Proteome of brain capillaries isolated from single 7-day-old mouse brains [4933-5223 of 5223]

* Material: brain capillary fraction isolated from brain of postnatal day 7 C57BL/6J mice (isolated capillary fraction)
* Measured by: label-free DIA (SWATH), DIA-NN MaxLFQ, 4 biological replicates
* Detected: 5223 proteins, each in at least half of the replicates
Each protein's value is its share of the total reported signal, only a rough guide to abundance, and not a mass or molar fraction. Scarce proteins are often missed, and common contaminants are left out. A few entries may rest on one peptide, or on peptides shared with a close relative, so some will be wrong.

Mitogen-activated protein kinase kinase kinase kinase 5 (Map4k5): 4 ppm; Neuroligin-2 (Nlgn2): 4 ppm; Amyloid-beta A4 precursor protein-binding family A member 2 (Apba2): 4 ppm; Peroxisomal biogenesis factor 19 (Pex19): 3.9 ppm; G protein-regulated inducer of neurite outgrowth 1 (Gprin1): 3.9 ppm; Mannose-1-phosphate guanylyltransferase regulatory subunit alpha (Gmppa): 3.9 ppm; Transcription factor Sp3 (Sp3): 3.9 ppm; Protein lin-7 homolog A (Lin7a): 3.9 ppm; AP-3 complex subunit sigma-2 (Ap3s2): 3.9 ppm; Mitochondrial fission process protein 1 (Mtfp1): 3.9 ppm; Probable thioesterase PNKD (Pnkd): 3.9 ppm; Oxysterol-binding protein-related protein 9 (Osbpl9): 3.9 ppm; Protein enabled homolog (Enah): 3.9 ppm; Voltage-dependent R-type calcium channel subunit alpha-1E (Cacna1e): 3.9 ppm; TOX high mobility group box family member 2 (Tox2): 3.9 ppm; Brevican core protein (Bcan): 3.9 ppm.
Death-inducer obliterator 1 (Dido1): 3.9 ppm; Toll-like receptor 12 (Tlr12): 3.9 ppm; Integrator complex subunit 14 (Ints14): 3.9 ppm; Magnesium transporter NIPA1 (Nipa1): 3.9 ppm; ADP-sugar pyrophosphatase (Nudt5): 3.9 ppm; Phosphatidylinositol 3,4,5-trisphosphate 3-phosphatase and dual-specificity protein phosphatase PTEN (Pten): 3.8 ppm; Rap guanine nucleotide exchange factor (GEF) 1 (Rapgef1): 3.8 ppm; Bisphosphoglycerate mutase (Bpgm): 3.8 ppm; N-terminal Xaa-Pro-Lys N-methyltransferase 1 (Ntmt1): 3.8 ppm; Calpastatin (Cast): 3.8 ppm; Pecanex-like protein 3 (Pcnx3): 3.8 ppm; Protein stum homolog (Stum): 3.8 ppm; IQ calmodulin-binding motif-containing protein 1 (Iqcb1): 3.7 ppm; MAP kinase-activating death domain protein (Madd): 3.7 ppm; Adhesion G protein-coupled receptor L1 (Adgrl1): 3.7 ppm; Cell growth-regulating nucleolar protein (Lyar): 3.7 ppm.
Intracellular hyaluronan-binding protein 4 (Habp4): 3.7 ppm; Calcium-binding protein 39-like (Cab39l): 3.7 ppm; Kinesin-like protein KIF16B (Kif16b): 3.7 ppm; MAM domain-containing glycosylphosphatidylinositol anchor protein 1 (Mdga1): 3.6 ppm; Lys-63-specific deubiquitinase BRCC36 (Brcc3): 3.6 ppm; Transmembrane protein 47 (Tmem47): 3.6 ppm; RNA-binding protein Nova-1 (Nova1): 3.6 ppm; Forkhead box protein K2 (Foxk2): 3.6 ppm; Ubiquilin-4 (Ubqln4): 3.6 ppm; ATP-binding cassette sub-family F member 2 (Abcf2): 3.6 ppm; Protein-L-isoaspartate(D-aspartate) O-methyltransferase (Pcmt1): 3.6 ppm; NAD(P)H oxidoreductase RTN4IP1, mitochondrial (Rtn4ip1): 3.6 ppm; RNA-binding protein 5 (Rbm5): 3.6 ppm; ADP-ribose glycohydrolase MACROD1 (Macrod1): 3.6 ppm; WD repeat-containing protein 91 (Wdr91): 3.5 ppm; Lysophospholipase-like protein 1 (Lyplal1): 3.5 ppm.
Disks large-associated protein 3 (Dlgap3): 3.5 ppm; BDNF/NT-3 growth factors receptor (Ntrk2): 3.5 ppm; Transmembrane protein 267 (Tmem267): 3.5 ppm; Neuroligin 4-like (Nlgn4l/Nlgn2/Nlgn3): 3.5 ppm; Metabotropic glutamate receptor 5 (Grm5): 3.5 ppm; [F-actin]-monooxygenase MICAL3 (Mical3): 3.5 ppm; Cerebral cavernous malformations protein 2 homolog (Ccm2): 3.4 ppm; Protocadherin-19 (Pcdh19): 3.4 ppm; Copine-7 (Cpne7): 3.4 ppm; Ectonucleoside triphosphate diphosphohydrolase 6 (Entpd6): 3.4 ppm; Astrotactin-2 (Astn2): 3.4 ppm; Ribosomal oxygenase 1 (Riox1): 3.4 ppm; WD repeat-containing protein 81 (Wdr81): 3.3 ppm; Vesicle-associated membrane protein 4 (Vamp4): 3.3 ppm; Kinesin-like protein KIF1B (Kif1b): 3.3 ppm; RING finger protein 214 (Rnf214): 3.3 ppm.
CYFIP-related Rac1 interactor B (Cyrib): 3.3 ppm; RAC-beta serine/threonine-protein kinase (Akt2): 3.3 ppm; Mitogen-activated protein kinase 8 (Mapk8): 3.3 ppm; HECT and RLD domain-containing E3 ubiquitin protein ligase family member 1 (Herc1): 3.3 ppm; Exportin-T (Xpot): 3.3 ppm; Ubiquitin carboxyl-terminal hydrolase 30 (Usp30): 3.3 ppm; 5'(3')-deoxyribonucleotidase, mitochondrial (Nt5m): 3.2 ppm; Transcription elongation factor A protein 1 (Tcea1): 3.2 ppm; Leucine-rich repeat-containing protein 57 (Lrrc57): 3.2 ppm; Choline/ethanolamine kinase (Chkb): 3.2 ppm; Syndecan-3 (Sdc3): 3.2 ppm; Argininosuccinate synthase (Ass1): 3.2 ppm; Transmembrane protein 176B (Tmem176b): 3.2 ppm; 11-beta-hydroxysteroid dehydrogenase 1 (Hsd11b1): 3.2 ppm; ADP-ribose glycohydrolase MACROD2 (Macrod2): 3.2 ppm; Gamma-aminobutyric acid receptor subunit beta-3 (Gabrb3): 3.2 ppm.
Uridine-cytidine kinase-like 1 (Uckl1): 3.2 ppm; G protein-coupled receptor kinase 3 (Grk3/Grk2): 3.2 ppm; RNA helicase (Dhx16): 3.2 ppm; Fumarylacetoacetase (Fah): 3.2 ppm; PH and SEC7 domain-containing protein 2 (Psd2): 3.2 ppm; Bridge-like lipid transfer protein family member 3B (Bltp3b): 3.1 ppm; Probable cysteine--tRNA ligase, mitochondrial (Cars2): 3.1 ppm; DNA-binding protein SATB2 (Satb2): 3.1 ppm; Glycogen [starch] synthase, muscle (Gys1): 3.1 ppm; Rho GTPase-activating protein 39 (Arhgap39): 3.1 ppm; Large ribosomal subunit protein uL30m (Mrpl30): 3.1 ppm; Gamma-aminobutyric acid receptor subunit gamma-2 (Gabrg2): 3.1 ppm; N-alpha-acetyltransferase 30 (Naa30): 3.1 ppm; Plexin-C1 (Plxnc1): 3 ppm; Mitogen-activated protein kinase kinase kinase kinase 3 (Map4k3): 3 ppm; Phosphoribosylformylglycinamidine synthase (Pfas): 3 ppm.
Vacuolar protein-sorting-associated protein 36 (Vps36): 3 ppm; Small G protein signaling modulator 1 (Sgsm1): 3 ppm; Carboxymethylenebutenolidase homolog (Cmbl): 3 ppm; E3 ubiquitin-protein ligase UBR1 (Ubr1): 3 ppm; Transmembrane protein 62 (Tmem62): 3 ppm; DENN domain-containing protein 10 (Dennd10): 3 ppm; CBP80/20-dependent translation initiation factor (Ctif): 3 ppm; Negative elongation factor B (Nelfb): 3 ppm; NT-3 growth factor receptor (Ntrk3): 3 ppm; Required for meiotic nuclear division protein 1 homolog (Rmnd1): 3 ppm; P2Y purinoceptor 12 (P2ry12): 2.9 ppm; BTB/POZ domain-containing protein 9 (Btbd9): 2.9 ppm; Alpha-actinin-2 (Actn2): 2.9 ppm; Ubiquitin-fold modifier-conjugating enzyme 1 (Ufc1): 2.9 ppm; F-box only protein 6 (Fbxo6): 2.9 ppm; Nitric oxide synthase 1 (Nos1): 2.9 ppm.
Smoothelin (Smtn): 2.9 ppm; Cyclin-dependent kinase 2-associated protein 1 (Cdk2ap1): 2.9 ppm; Dynactin subunit 5 (Dctn5): 2.9 ppm; Sorbitol dehydrogenase (Sord): 2.9 ppm; Myotubularin-related protein 9 (Mtmr9): 2.9 ppm; Beta-crystallin B1 (Crybb1): 2.8 ppm; Tubulin polyglutamylase complex subunit 1 (Tpgs1): 2.8 ppm; Succinate dehydrogenase assembly factor 4, mitochondrial (Sdhaf4): 2.8 ppm; m7GpppN-mRNA hydrolase (Dcp2): 2.8 ppm; Death-associated protein kinase 1 (Dapk1): 2.8 ppm; Replication factor C subunit 1 (Rfc1): 2.8 ppm; Translation initiation factor eIF2B subunit beta (Eif2b2): 2.8 ppm; Hyaluronan and proteoglycan link protein 1 (Hapln1): 2.8 ppm; Transcription elongation factor A protein-like 5 (Tceal5): 2.8 ppm; SH3 domain-binding glutamic acid-rich-like protein 2 (Sh3bgrl2): 2.8 ppm; Leucine-rich repeat and calponin homology domain-containing protein 2 (Lrch2): 2.8 ppm.
SHC-transforming protein 1 (Shc1/Shc2): 2.7 ppm; Transmembrane protein 132E (Tmem132e): 2.7 ppm; E3 ubiquitin-protein ligase HERC2 (Herc2): 2.7 ppm; Signal-induced proliferation-associated 1-like protein 1 (Sipa1l1): 2.7 ppm; Epidermal growth factor-like protein 7 (Egfl7): 2.7 ppm; Signal transducer and activator of transcription 3 (Stat3): 2.7 ppm; WD repeat and SOCS box-containing protein 2 (Wsb2): 2.7 ppm; Galectin-related protein (Lgalsl): 2.7 ppm; CCR4-NOT transcription complex subunit 7 (Cnot7): 2.6 ppm; Midkine (Mdk): 2.6 ppm; Periodic tryptophan protein 1 homolog (Pwp1): 2.6 ppm; Proline-rich AKT1 substrate 1 (Akt1s1): 2.6 ppm; Target of rapamycin complex subunit LST8 (Mlst8): 2.6 ppm; NudC domain-containing protein 3 (Nudcd3): 2.6 ppm; Tubulin-specific chaperone D (Tbcd): 2.6 ppm; Small integral membrane protein 8 (Smim8): 2.6 ppm.
Poly(rC)-binding protein 4 (Pcbp4): 2.5 ppm; 1-phosphatidylinositol 4,5-bisphosphate phosphodiesterase delta-1 (Plcd1): 2.5 ppm; Sphingomyelin phosphodiesterase 3 (Smpd3): 2.5 ppm; Phosphatidylinositol-3,5-bisphosphate 3-phosphatase MTMR3 (Mtmr3): 2.5 ppm; Protein LLP homolog (Llph): 2.5 ppm; Sorting nexin-13 (Snx13): 2.5 ppm; Epsin-1 (Epn1): 2.5 ppm; BMP/retinoic acid-inducible neural-specific protein 1 (Brinp1): 2.5 ppm; Predicted gene, 20816 (Gm20816): 2.5 ppm; Serine hydrolase RBBP9 (Rbbp9): 2.4 ppm; Apolipoprotein B-100 (Apob): 2.4 ppm; Phospholipid phosphatase-related protein type 4 (Plppr4): 2.4 ppm; Nucleotidyltransferase MB21D2 (Mb21d2): 2.4 ppm; Mitogen-activated protein kinase 9 (Mapk9): 2.4 ppm; Macrophage galactose N-acetyl-galactosamine specific lectin 2 isoform i (Mgl2): 2.4 ppm; EKC/KEOPS complex subunit Tprkb (Tprkb): 2.4 ppm.
Complex III assembly factor LYRM7 (Lyrm7): 2.4 ppm; SWI/SNF-related matrix-associated actin-dependent regulator of chromatin subfamily A-like protein 1 (Smarcal1): 2.4 ppm; Ena/VASP-like protein (Evl): 2.3 ppm; LIM domain-containing protein 2 (Limd2): 2.3 ppm; Spastin (Spast): 2.3 ppm; Polyhomeotic-like protein 2 (Phc2): 2.3 ppm; DNA polymerase delta subunit 2 (Pold2): 2.3 ppm; Hamartin (Tsc1): 2.3 ppm; Transmembrane protein 41B (Tmem41b): 2.3 ppm; Exosome complex exonuclease RRP42 (Exosc7): 2.3 ppm; Voltage-dependent L-type calcium channel subunit beta-3 (Cacnb3/Cacnb4/Cacnb1): 2.3 ppm; Mast cell protease 4 (Mcpt4): 2.3 ppm; Uridine 5'-monophosphate synthase (Umps): 2.2 ppm; Glomulin (Glmn): 2.2 ppm; Integrin beta-8 (Itgb8): 2.2 ppm; Carbohydrate sulfotransferase 14 (Chst14): 2.2 ppm.
Glycylpeptide N-tetradecanoyltransferase 1 (Nmt1/Nmt2): 2.2 ppm; Insulin-like growth factor 2 mRNA-binding protein 2 (Igf2bp2): 2.2 ppm; DnaJ homolog subfamily C member 2 (Dnajc2): 2.2 ppm; Serine racemase (Srr): 2.2 ppm; Acetylcholinesterase (Ache): 2.1 ppm; IgLON family member 5 (Iglon5): 2.1 ppm; Syntaxin-17 (Stx17): 2.1 ppm; Negative elongation factor A (Nelfa): 2.1 ppm; Glutathione synthetase (Gss): 2.1 ppm; Target of EGR1 protein 1 (Toe1): 2.1 ppm; Cyclin-dependent kinase 14 (Cdk14): 2.1 ppm; Up-regulator of cell proliferation (Urgcp): 2.1 ppm; Epithelial splicing regulatory protein 2 (Esrp2): 2.1 ppm; Nucleoredoxin (Nxn): 2.1 ppm; Macrophage colony-stimulating factor 1 receptor (Csf1r): 2.1 ppm; Glutamate receptor ionotropic, kainate 2 (Grik2): 2 ppm.
E3 ubiquitin-protein ligase MIB2 (Mib2): 2 ppm; F-box only protein 21 (Fbxo21): 2 ppm; Tudor-interacting repair regulator protein (Nudt16l1): 2 ppm; POU domain, class 3, transcription factor 2 (Pou3f2): 2 ppm; Bifunctional methylenetetrahydrofolate dehydrogenase/cyclohydrolase 2, mitochondrial (Mthfd2l): 2 ppm; Translin-associated protein X (Tsnax): 2 ppm; E3 ubiquitin-protein ligase listerin (Ltn1): 2 ppm; N-alpha-acetyltransferase 20 (Naa20): 1.9 ppm; RAS protein activator-like 2 (Rasal2): 1.9 ppm; Probable proline--tRNA ligase, mitochondrial (Pars2): 1.9 ppm; F-actin-uncapping protein LRRC16A (Carmil1): 1.9 ppm; Matrilin-1 (Matn1): 1.9 ppm; Thioredoxin domain-containing protein 16 (Txndc16): 1.9 ppm; Rab5 GDP/GTP exchange factor (Rabgef1): 1.9 ppm; MOB kinase activator 1B (Mob1b/Mob1a): 1.9 ppm; Voltage-gated potassium channel subunit beta-2 (Kcnab2): 1.9 ppm.
Autophagy protein 5 (Atg5): 1.8 ppm; Ceramide glucosyltransferase (Ugcg): 1.8 ppm; AMP deaminase 3 (Ampd3): 1.8 ppm; COMM domain-containing protein 5 (Commd5): 1.7 ppm; Testican-1 (Spock1): 1.7 ppm; Protein farnesyltransferase subunit beta (Fntb): 1.7 ppm; Alpha-2A adrenergic receptor (Adra2a): 1.7 ppm; Ankyrin repeat domain-containing protein 13D (Ankrd13d): 1.7 ppm; Zinc finger protein ZPR1 (Zpr1): 1.7 ppm; Fc receptor-like S, scavenger receptor (Fcrls): 1.7 ppm; Bcl-2-like protein 11 (Bcl2l11): 1.6 ppm; Ectonucleoside triphosphate diphosphohydrolase 5 (Entpd5): 1.6 ppm; Fatty-acid amide hydrolase 1 (Faah): 1.6 ppm; Bcl-2-like protein 2 (Bcl2l2): 1.6 ppm; RAS p21 protein activator 1 (Rasa1): 1.6 ppm; Protein farnesyltransferase/geranylgeranyltransferase type-1 subunit alpha (Fnta): 1.5 ppm.
Metal transporter CNNM4 (Cnnm4): 1.5 ppm; LysM and putative peptidoglycan-binding domain-containing protein 1 (Lysmd1): 1.5 ppm; Delta and Notch-like epidermal growth factor-related receptor (Dner): 1.5 ppm; Coiled-coil domain-containing protein 50 (Ccdc50): 1.5 ppm; N-alpha-acetyltransferase 50 (Naa50): 1.5 ppm; Syntabulin (Sybu): 1.5 ppm; Armadillo-like helical domain-containing protein 3 (Armh3): 1.5 ppm; V-type proton ATPase subunit G 2 (Atp6v1g2): 1.5 ppm; Protein IMPACT (Impact): 1.4 ppm; Kynurenine--oxoglutarate transaminase 3 (Kyat3): 1.4 ppm; Exportin-5 (Xpo5): 1.4 ppm; Dyslexia-associated protein KIAA0319 homolog (Kiaa0319): 1.4 ppm; Cytoplasmic polyadenylation element-binding protein 3 (Cpeb3/Cpeb2): 1.4 ppm; Angiotensinogen (Agt): 1.3 ppm; Ephrin-B2 (Efnb2): 1.3 ppm; Osteoclast-stimulating factor 1 (Ostf1): 1.3 ppm.
N-acetylneuraminate lyase (Npl): 1.3 ppm; Contactin-6 (Cntn6): 1.3 ppm; Ubiquitin-protein ligase E3B (Ube3b): 1.3 ppm; 5'-AMP-activated protein kinase subunit beta-2 (Prkab2): 1.3 ppm; Delta(14)-sterol reductase TM7SF2 (Tm7sf2): 1.2 ppm; 2-amino-3-ketobutyrate coenzyme A ligase, mitochondrial (Gcat): 1.2 ppm; PRELI domain containing protein 3A (Prelid3a): 1.2 ppm; Importin-13 (Ipo13): 1.2 ppm; U8 snoRNA-decapping enzyme (Nudt16/Nudt16l1): 1.1 ppm; NAD-dependent protein deacylase sirtuin-5, mitochondrial (Sirt5): 1.1 ppm; HEAT repeat-containing protein 5B (Heatr5b): 1.1 ppm; Krev interaction trapped protein 1 (Krit1): 1.1 ppm; Polypeptide N-acetylgalactosaminyltransferase 17 (Galnt17): 1.1 ppm; Mitochondrial S-adenosylmethionine carrier protein (Slc25a26): 1.1 ppm; 5-taurinomethyluridine-[tRNA] synthase subunit MTO1, mitochondrial (Mto1): 1.1 ppm; High mobility group nucleosome-binding domain-containing protein 5 (Hmgn5): 1.1 ppm.
Uracil phosphoribosyltransferase homolog (Uprt): 1.1 ppm; Trimeric intracellular cation channel type A (Tmem38a): 1 ppm; Regulator of MON1-CCZ1 complex (Rmc1): 1 ppm; Tenascin-R (Tnr): 1 ppm; Protein tyrosine phosphatase type IVA 3 (Ptp4a3): 1 ppm; Peroxisomal sarcosine oxidase (Pipox): 1 ppm; Phosphatidylinositol 4,5-bisphosphate 3-kinase catalytic subunit alpha isoform (Pik3ca): 0.93 ppm; Neutral amino acid uniporter 4 (Slc36a4): 0.93 ppm; Phosphatidate cytidylyltransferase 1 (Cds1): 0.92 ppm; Protocadherin gamma-A4 (Pcdhga4): 0.89 ppm; Peroxisomal N(1)-acetyl-spermine/spermidine oxidase (Paox): 0.78 ppm; Phosphatidylinositol 5-phosphate 4-kinase type-2 gamma (Pip4k2c): 0.78 ppm; TBC domain-containing protein kinase-like protein (Tbck): 0.76 ppm; Mitochondrial ribosome-associated GTPase 1 (Mtg1): 0.73 ppm; Phytanoyl-CoA dioxygenase, peroxisomal (Phyh): 0.73 ppm; Neuronal pentraxin-1 (Nptx1): 0.72 ppm.
Serine/threonine-protein kinase STK11 (Stk11): 0.68 ppm; Protein O-mannosyl-transferase TMTC4 (Tmtc4): 0.67 ppm; F-box/SPRY domain-containing protein 1 (Fbxo45): 0.67 ppm; Protocadherin gamma C4 (Pcdhgc4): 0.66 ppm; PTB domain-containing engulfment adapter protein 1 (Gulp1): 0.66 ppm; Protein preY, mitochondrial (Pyurf): 0.62 ppm; Spermine synthase (Sms): 0.62 ppm; Exonuclease 3'-5' domain-containing protein 2 (Exd2): 0.58 ppm; KN motif and ankyrin repeat domain-containing protein 4 (Kank4): 0.57 ppm; Purkinje cell protein 4-like protein 1 (Pcp4l1): 0.54 ppm; Caytaxin (Atcay): 0.47 ppm; GDP-fucose transporter 1 (Slc35c1): 0.44 ppm; MICAL-like protein 2 (Micall2/Micall1): 0.38 ppm; Battenin (Cln3): 0.35 ppm; Potassium voltage-gated channel subfamily A member 2 (Kcna2): 0.35 ppm; GMP reductase 1 (Gmpr): 0.33 ppm.
Vacuolar fusion protein MON1 homolog B (Mon1b): 0.27 ppm; Nuclear inhibitor of protein phosphatase 1 (Ppp1r8): 0.21 ppm; Interferon regulatory factor 3 (Irf3): 0.097 ppm.